**comER, ComE operon protein 4, Bacillus subtilis**

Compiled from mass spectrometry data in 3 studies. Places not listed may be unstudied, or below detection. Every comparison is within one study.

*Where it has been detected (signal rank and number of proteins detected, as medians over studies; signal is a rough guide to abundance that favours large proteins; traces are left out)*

* spores — rank 1000 of 1800 (1 study)

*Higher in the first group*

* 20 h vs 8 h of biofilm growth, in pellicle biofilm of Bacillus subtilis NCIB 3610: quantified only in 20 h (n=3)
* moderate high-pressure superdormant spores vs initial dormant spores, in spores of Bacillus subtilis strain PS533: 1.8× (n=4)